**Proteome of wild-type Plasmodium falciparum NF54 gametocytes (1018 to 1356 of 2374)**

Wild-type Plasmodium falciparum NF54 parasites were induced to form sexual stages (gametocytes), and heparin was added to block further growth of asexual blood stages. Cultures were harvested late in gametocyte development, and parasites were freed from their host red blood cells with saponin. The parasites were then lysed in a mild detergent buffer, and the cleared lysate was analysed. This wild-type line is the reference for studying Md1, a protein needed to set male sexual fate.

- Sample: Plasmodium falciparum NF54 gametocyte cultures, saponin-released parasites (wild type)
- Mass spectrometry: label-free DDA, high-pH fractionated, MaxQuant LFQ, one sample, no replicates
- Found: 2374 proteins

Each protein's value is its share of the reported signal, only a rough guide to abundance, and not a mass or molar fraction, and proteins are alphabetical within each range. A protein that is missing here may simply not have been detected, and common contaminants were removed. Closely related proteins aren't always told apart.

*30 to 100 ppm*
- SUMO-activating enzyme subunit 1 (Aos1)
- Apurinic-apyrimidinic endonuclease 1 (APN1)
- P-type sodium-transporting ATPase4 (ATP4)
- Cytoadherence-linked asexual protein 3.1 (CLAG3.1)
- Chloroquine resistance transporter (CRT)
- Chorismate synthase (CS)
- D-aminoacyl-tRNA deacylase (DTD)
- Eukaryotic translation initiation factor 2 subunit 1 (eIF2alpha)
- Eukaryotic translation initiation factor 6 (EIF6)
- Serine/threonine protein kinase, FIKK family (FIKK12)
- Contaminant: Similar 81% to CO4A_HUMAN Complement C4-A (FPPCON_ENSBTAP00000007350)
- Contaminant: Similar 53% to C4BPA_HUMAN C4b-binding protein alpha chain (FPPCON_ENSBTAP00000034412)
- Tubulin gamma chain (g-tub)
- GTP:AMP phosphotransferase (GAK)
- Glycophorin-binding protein 130 (GBP130)
- Histone acetyltransferase GCN5 (gcn5)
- IMP-specific 5'-nucleotidase 1 (ISN1)
- Nucleoside-diphosphatase, putative (MAL13P1.121)
- Myosin F, putative (MAL13P1.148)
- ATP synthase-associated protein, putative (MAL13P1.15)
- PITH domain-containing protein, putative (MAL13P1.159)
- Elongation factor Tu (MAL13P1.164)
- Very-long-chain (3R)-3-hydroxyacyl-CoA dehydratase (MAL13P1.168)
- RanBPM and CLTH-like protein, putative (MAL13P1.182)
- Phosphate transporter (MAL13P1.206)
- Phosphatidylinositol transfer protein, putative (MAL13P1.256)
- V-type proton ATPase 21 kDa proteolipid subunit, putative (MAL13P1.271)
- Protein-serine/threonine phosphatase (MAL13P1.275)
- Uncharacterized protein (MAL13P1.286)
- Uncharacterized protein (MAL13P1.33)
- Uncharacterized protein MAL13P1.336 (MAL13P1.336)
- U1 small nuclear ribonucleoprotein 70 kDa homolog, putative (MAL13P1.338)
- ER membrane protein complex subunit 7, putative (MAL13P1.50)
- Uncharacterized protein (MAL13P1.73)
- Rab GTPase activator and protein kinase, putative (MAL7P1.127)
- Mago nashi protein homologue, putative (MAL7P1.139)
- Uncharacterized protein (MAL7P1.146)
- Actin-like protein, putative (MAL7P1.153)
- EMP1-trafficking protein (MAL7P1.172)
- AAA family ATPase, putative (MAL7P1.209)
- Tubulin-folding cofactor E (MAL7P1.25)
- Uncharacterized protein (MAL7P1.36)
- Protein phosphatase PPM5, putative (MAL8P1.109)
- Dpy-19-like C-mannosyltransferase, putative (MAL8P1.135)
- Uncharacterized protein (MAL8P1.148)
- Anamorsin homolog (MAL8P1.31)
- Dynein light chain 1 (MAL8P1.46)
- Small nuclear ribonucleoprotein G (MAL8P1.48)
- DNA helicase, putative (MAL8P1.65)
- ATP synthase-associated protein, putative (MAL8P1.85)
- U6 snRNA-associated Sm-like protein LSm8 (MAL8P1.9)
- Metacaspase-3 (MCA3)
- Mature parasite-infected erythrocyte surface antigen (MESA)
- Merozoite surface protein 9 (MSP9)
- Glycylpeptide N-tetradecanoyltransferase (NMT)
- Uncharacterized protein (PF07_0008)
- Phosphoinositide-binding protein, putative (PF07_0017)
- mRNA (guanine-N(7))-methyltransferase (PF07_0020)
- Transcription elongation factor s-II, putative (PF07_0057)
- Cation diffusion facilitator family protein, putative (PF07_0065)
- Trs120/TRAPPC9 first Ig-like domain-containing protein (PF07_0082)
- P53 and DNA damage-regulated protein 1 (PF07_0084)
- 40S ribosomal protein S5, putative (PF07_0088)
- Vacuolar protein sorting-associated protein 53, putative (PF07_0111)
- Cation transporting ATPase, putative (PF07_0115)
- Allantoicase (PF07_0120)
- Sporozoite and liver stage tryptophan-rich protein, putative (PF08_0003)
- Uncharacterized protein (PF08_0007)
- Uncharacterized protein (PF08_0016)
- Mediator of RNA polymerase II transcription subunit 7 (PF08_0037)
- Translation initiation factor SUI1, putative (PF08_0079)
- U1 small nuclear ribonucleoprotein C (PF08_0084)
- Cullin-1, putative (PF08_0094)
- RuvB-like helicase (PF08_0100)
- PRESAN domain-containing protein (PF08_0137)
- EMP1-trafficking protein (PF10_0025)
- Uncharacterized protein (PF10_0033)
- 40S ribosomal protein S20e, putative (PF10_0038)
- RNA-binding protein, putative (PF10_0047)
- Diphthine methyl ester synthase (PF10_0087)
- PI31 domain-containing protein, putative (PF10_0098)
- Dolichyl-phosphate-mannose--protein mannosyltransferase, putative (PF10_0104)
- PIH1 N-terminal domain-containing protein (PF10_0106)
- Uncharacterized protein (PF10_0130)
- Tubulin-folding cofactor C (PF10_0153a)
- DNA polymerase (PF10_0165)
- Golgi re-assembly stacking protein 1 (PF10_0168)
- tRNA wybutosine-synthesizing protein, putative (PF10_0179)
- 60S ribosomal protein L30e, putative (PF10_0187)
- Kelch protein K10 (PF10_0219)
- Dynein heavy chain, putative (PF10_0224)
- EF-hand calcium-binding domain-containing protein, putative (PF10_0244)
- Cytochrome c oxidase copper chaperone, putative (PF10_0252)
- Peroxiredoxin (PF10_0268)
- Ookinete surface protein P25 (PF10_0303)
- Bromodomain protein 1 (PF10_0328)
- Ubiquitin-conjugating enzyme E2, putative (PF10_0330)
- Dynamin-like protein (PF10_0368)
- GDP dissociation inhibitor, putative (PF10_0373)
- Esterase, putative (PF10_0379)
- Actin-like protein, putative (PF11_0047)
- DnaJ homolog subfamily C member 16 (PF11_0099)
- 60S ribosomal protein L36 (PF11_0106)
- Pre-mRNA-processing factor 6, putative (PF11_0108)
- WW domain-containing protein (PF11_0118)
- UDP-galactose transporter, putative (PF11_0141)
- Mitogen-activated protein kinase (PF11_0147)
- Heat shock protein 101 (PF11_0175)
- Uncharacterized protein (PF11_0218)
- Dynein heavy chain-like protein 2 (PF11_0240)
- Golgi protein 2 (PF11_0246)
- 60S ribosomal protein L35, putative (PF11_0260)
- tRNA (guanine-N(7)-)-methyltransferase (PF11_0284)
- Multiprotein-bridging factor 1, putative (PF11_0293)
- CCR4-NOT transcription complex subunit 2, putative (PF11_0297)
- rRNA (Cytosine-C(5))-methyltransferase, putative (PF11_0305)
- 60S ribosomal protein L38 (PF11_0312)
- Component of oligomeric Golgi complex 2 (PF11_0315)
- Structural maintenance of chromosomes protein 1, putative (PF11_0317)
- Uncharacterized protein (PF11_0349)
- Uncharacterized protein (PF11_0408)
- ER membrane protein complex subunit 8, putative (PF11_0409)
- Histone chaperone domain-containing protein (PF11_0413)
- Dolichol-phosphate mannosyltransferase subunit 1 (PF11_0427)
- Coproporphyrinogen oxidase (PF11_0436)
- ATP synthase-associated protein, putative (PF11_0440)
- Ribosome assembly protein 4, putative (PF11_0471)
- U6 snRNA-associated Sm-like protein LSm4 (PF11_0524)
- TOM1-like protein, putative (PF13_0041)
- Meiosis-specific nuclear structural protein 1 (PF13_0060)
- tRNA (Guanine(26)-N(2))-dimethyltransferase, putative (PF13_0109)
- RNA-binding protein, putative (PF13_0122)
- Uncharacterized protein (PF13_0139)
- Chromatin assembly factor 1 subunit B, putative (PF13_0149)
- Nicotinamide/nicotinic acid mononucleotide adenylyltransferase (PF13_0159)
- Kelch protein K13 (PF13_0238)
- PhIL1 interacting protein PIP1 (PF13_0295)
- DNA-directed RNA polymerases I, II, and III subunit RPABC1, putative (PF13_0341)
- U2 small nuclear ribonucleoprotein A, putative (PF13_0362)
- Nuclear formin-like protein MISFIT, putative (PF14_0035)
- RNA-binding protein 8A, putative (PF14_0057)
- FANCJ-like helicase, putative (PF14_0081)
- COPI associated protein (PF14_0092)
- ER membrane protein complex subunit 2 (PF14_0098)
- Ubiquitin-conjugating enzyme E2, putative (PF14_0128)
- RNA-binding protein Nova-1, putative (PF14_0151)
- NOT family protein, putative (PF14_0170)
- DNA replication licensing factor MCM2 (PF14_0177)
- Thioredoxin-like protein, putative (PF14_0186)
- Actin-related protein, putative (PF14_0218)
- NTF2 domain-containing protein (PF14_0228)
- Vacuolar protein sorting-associated protein 3, putative (PF14_0229)
- t-SNARE coiled-coil homology domain-containing protein (PF14_0252)
- Exosome complex component RRP41 (PF14_0256)
- Arp2/3 complex 34 kDa subunit (PF14_0284)
- Leucine-rich repeat protein (PF14_0305)
- Uncharacterized protein (PF14_0337)
- Uncharacterized protein (PF14_0365)
- Leucine carboxyl methyltransferase 1 (PF14_0376)
- KS1 protein (PF14_0390)
- Uncharacterized protein (PF14_0504)
- SCD domain-containing protein (PF14_0538)
- Exonuclease V, mitochondrial, putative (PF14_0560)
- Uncharacterized protein (PF14_0577)
- Enkurin domain-containing protein, putative (PF14_0634)
- Shewanella-like protein phosphatase 1, putative (PF14_0660)
- Mitochondrial pyruvate carrier (PF14_0671)
- Diacylglycerol kinase (PF14_0681)
- Uncharacterized protein (PF14_0712)
- Splicing factor 3A subunit 1, putative (PF14_0713)
- Protein kinase, putative (PF14_0715)
- PRESAN domain-containing protein (PF14_0744)
- Mannose-1-phosphate guanylyltransferase (PF14_0774)
- Uncharacterized protein PF3D7_0210200 (PF3D7_0210200)
- Uncharacterized protein (PF3D7_0420600)
- ATP-dependent RNA helicase DDX23, putative (PF3D7_0518500)
- Uncharacterized protein (PF3D7_0903600.1)
- GDP-L-fucose synthase (PF3D7_1014000)
- ATP synthase-associated protein, putative (PF3D7_1141200)
- eIF-2B GDP-GTP exchange factor subunit epsilon (PF3D7_1213900)
- Pre-mRNA-splicing factor SYF1, putative (PF3D7_1235900)
- Periodic tryptophan protein 1, putative (PF3D7_1237600)
- Uncharacterized protein (PF3D7_1319400)
- Golgi protein 1 (PF3D7_1320000)
- WD repeat-containing protein, putative (PF3D7_1326100)
- Alpha/beta-hydrolase, putative (PF3D7_1328500)
- Voldacs domain-containing protein, putative (PF3D7_1333800)
- Mitochondrial intermediate peptidase, putative (PF3D7_1337000)
- ATP synthase-associated protein, putative (PF3D7_1360000)
- Cytochrome c oxidase subunit 2, putative (PF3D7_1361700)
- Uncharacterized protein (PF3D7_1363100)
- Protein-L-isoaspartate(D-aspartate) O-methyltransferase, putative (PF3D7_1432700)
- Protein SOC3, putative (PF3D7_1440600)
- ABC1 family, putative (PfABCK1)
- Ubiquitin carboxyl-terminal hydrolase 1, putative (PFA_0220w)
- Uncharacterized protein (PFA_0230c)
- ATP synthase-associated protein, putative (PFA_0370w)
- Mitochondrial carrier protein, putative (PFA_0435w)
- Photosensitized INA-labeled protein PHIL1 (PFA_0440w)
- Elongation of fatty acids protein (PFA_0455c)
- Transcription initiation factor TFIIB, putative (PFA_0525w)
- Microtubule-associated protein Jupiter (PFB0161c)
- PCI domain-containing protein, putative (PFB0240w)
- DNA-directed RNA polymerase II 16 kDa subunit, putative (PFB0245c)
- Acyl carrier protein (PFB0385w)
- ER membrane protein complex subunit 10 (PFB0395w)
- Uncharacterized protein (PFB0555c)
- Protein FAM136A (PFB0620w)
- DEAD/DEAH box helicase, putative (PFB0730w)
- 40S ribosomal protein S26 (PFB0830w)
- RNA-binding protein, putative (PFC0130c)
- Palmitoyltransferase (PFC0160w)
- Protein FAM33A (PFC0315c)
- Pre-mRNA-processing factor 19 (PFC0365w)
- N2227-like protein, putative (PFC0390w)
- ATP-dependent RNA helicase DHX57, putative (PFC0440c)
- Eukaryotic translation initiation factor 3 subunit K (PFC0441c)
- Uncharacterized protein (PFC0545c)
- HSP20-like chaperone, putative (PFC0581w)
- Kinetochore protein NUF2, putative (PFC0720w)
- Protein YOP1, putative (PFC0730w)
- Protein PFC0760c (PFC0760c)
- CPSF (Cleavage and polyadenylation specific factor), subunit A, putative (PFC0780w)
- 26S proteasome non-ATPase regulatory subunit 9, putative (PFC0785c)
- Uncharacterized protein PFC0810c (PFC0810c)
- CCR4 domain-containing protein 4, putative (PFC0850c)
- Protein phosphatase inhibitor 2 (PFC0886w)
- Translation machinery-associated protein 7, putative (PFC1025w)
- Cdc2-related protein kinase 3 (Pfcrk-3)
- PRESAN domain-containing protein (PFD0090c)
- Regulator of chromosome condensation, putative (PFD0145c)
- AAA family ATPase, putative (PFD0390c)
- Mediator of RNA polymerase II transcription subunit 8, putative (PFD0550c)
- DNA polymerase (PFD0590c)
- LETM1-like protein, putative (PFD0835c)
- 60S ribosomal protein L7ae/L30e, putative (PFD0960c)
- Serine/arginine-rich splicing factor 12 (PFE0160c)
- Uncharacterized protein (PFE0385w)
- Longevity-assurance (LAG1) protein, putative (PFE0405c)
- Phosphatidylinositol 4-kinase (PFE0485w)
- MORN repeat protein, putative (PFE0560c)
- CPSF_A domain-containing protein (PFE0655w)
- AP2 domain transcription factor AP2-O2, putative (PFE0840c)
- mRNA-binding protein PUF1 (PFE0935c)
- Mediator of RNA polymerase II transcription subunit 17, putative (PFE1015c)
- Pre-mRNA-splicing factor BUD31, putative (PFE1140c)
- Zinc finger protein, putative (PFE1145w)
- DNA polymerase delta subunit 3 (PFE1375c)
- Nucleolar preribosomal GTPase, putative (PFE1435c)
- Uncharacterized protein (PFE1485w)
- Enoyl-acyl carrier reductase (PfENR)
- Uncharacterized protein (PfENT1)
- Uncharacterized protein (PFF0090w)
- Zinc finger protein, putative (PFF0095c)
- RNA-binding protein, putative (PFF0150c)
- Dihydroorotate dehydrogenase (quinone), mitochondrial (PFF0160c)
- Uncharacterized protein (PFF0195c)
- Ubiquitin-conjugating enzyme E2 PEX4, putative (PFF0305c)
- MYND-type zinc finger protein, putative (PFF0350w)
- Nucleoporin NUP637, putative (PFF0445w)
- Histone H3 (PFF0510w)
- Transcription elongation factor SPT5, putative (PFF0535c)
- ATP synthase-associated protein, putative (PFF0555w)
- SWIB/MDM2 domain-containing protein (PFF0560c)
- AP-3 complex subunit beta, putative (PFF0655c)
- Ribonuclease, putative (PFF0745c)
- Zinc finger protein, putative (PFF0755c)
- Trafficking protein particle complex subunit 6A, putative (PFF0905w)
- F-box domain-containing protein (PFF0960c)
- Branchpoint-bridging protein (PFF1135w)
- Histone deacetylase (PfHDAC1)
- Nucleoporin NUP138, putative (PFI0170w)
- AP-4 complex subunit epsilon, putative (PFI0200c)
- Signal peptidase complex subunit 3, putative (PFI0215c)
- Copper-transporting ATPase (PFI0240c)
- Thioredoxin-like protein (PFI0245c)
- Coatomer subunit beta (PFI0290c)
- Uncharacterized protein (PFI0500w)
- START domain-containing protein (PFI0540w)
- Zinc finger protein, putative (PFI0590c)
- SAP domain-containing protein, putative (PFI0610w)
- Phospholipid or glycerol acyltransferase, putative (PFI0695c)
- tRNA (guanine(37)-N(1))-methyltransferase (PFI0700c)
- BSD-domain protein, putative (PFI0730w)
- Cytochrome c oxidase subunit ApiCOX30, putative (PFI0770c)
- Dihydrouridine synthase, putative (PFI0920c)
- Chaperone, putative (PFI0985c)
- ADP-ribosylation factor, putative (PFI1005w)
- CRAL/TRIO domain-containing protein, putative (PFI1015w)
- Uncharacterized protein (PFI1075w)
- Splicing factor 3A subunit 3, putative (PFI1215w)
- Armadillo repeat protein, putative (PFI1265w)
- Uncharacterized protein (PFI1330c)
- Zinc finger protein, putative (PFI1335w)
- Serine/threonine-protein phosphatase (PFI1360c)
- Enkurin domain-containing protein (PFI1380c)
- Elongation factor Tu, putative (PFI1505c)
- Vacuolar protein sorting-associated protein 33, putative (PFI1700c)
- PRESAN domain-containing protein (PFI1780w)
- PRESAN domain-containing protein (PFI1790w)
- Plasmodium RESA N-terminal domain-containing protein (PFL0050c)
- SRAP domain-containing protein, putative (PFL0105w)
- Threonylcarbamoyl-AMP synthase, putative (PFL0175c)
- Mitochondrial import inner membrane translocase subunit TIM10, putative (PFL0430w)
- DNA helicase (PFL0580w)
- Glycerol-3-phosphate 1-O-acyltransferase (PFL0620c)
- AP-2 complex subunit mu, putative (PFL0885w)
- WD repeat-containing protein, putative (PFL0920c)
- Zinc finger protein, putative (PFL0965c)
- Protein TSSC1, putative (PFL1040w)
- Splicing factor 3B subunit 6, putative (PFL1200c)
- Mic1 domain-containing protein (PFL1275c)
- DNA helicase 60 (PFL1310c)
- Rhoptry protein (PFL1415w)
- Hydrolase, putative (PFL1810w)
- Uncharacterized protein (PFL1865w)
- 40S ribosomal protein S17, putative (PFL2055w)
- Translation initiation factor SUI1, putative (PFL2095w)
- Kinesin-13, putative (PFL2165w)
- Signal recognition particle receptor subunit beta (PFL2245w)
- GPI transamidase component PIG-S (PFL2330w)
- Uncharacterized protein (PFL2335w)
- THO complex subunit 2, putative (PFL2390c)
- Transcription initiation factor IIA subunit 2, putative (PFL2435w)
- Multidrug resistance protein 2 (PfMDR2)
- NIMA related kinase 4 (Pfnek-4)
- Small ubiquitin-related modifier (PfSUMO)
- SNARE protein, putative (PfYkt6.2)
- cGMP-dependent protein kinase (PKG)
- Phospholipid scramblase (PLSCR)
- 6-pyruvoyltetrahydropterin synthase (PTPS)
- Ras-related protein Rab-5C (Rab5c)
- DNA repair protein RAD51 homolog (Rad51)
- Ring-infected erythrocyte surface antigen (RESA)
- Ring-exported protein 1 (REX1)
- Ring-exported protein 3 (REX3)
- Serine repeat antigen 7 (SERA-7)
- NAD-dependent protein deacylase Sir2A (Sir2A)
- Signal peptide peptidase (SPP)